Title: Bordetella pertussis BP3063 – Aminohydrolase

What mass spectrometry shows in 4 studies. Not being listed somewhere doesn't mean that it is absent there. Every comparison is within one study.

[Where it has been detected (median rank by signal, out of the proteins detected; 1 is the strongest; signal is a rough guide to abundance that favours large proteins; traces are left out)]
cultured cells [no. 830 of 1500 (4 studies, 670 to 980)]

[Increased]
hfq deletion vs wild type, both in iron-replete medium, in Bordetella pertussis Tohama I cultured in Steiner-Scholte medium: 1.6x (n=4)
hfq deletion vs wild type, both in iron-depleted medium, in Bordetella pertussis Tohama I cultured in Steiner-Scholte medium: 1.7x (n=4)
JN1 rplN 5'-UTR mutant vs wild type, in TCA-precipitated culture supernatant of Bordetella pertussis Tohama I grown in Stainer-Scholte medium: 2x (n=3)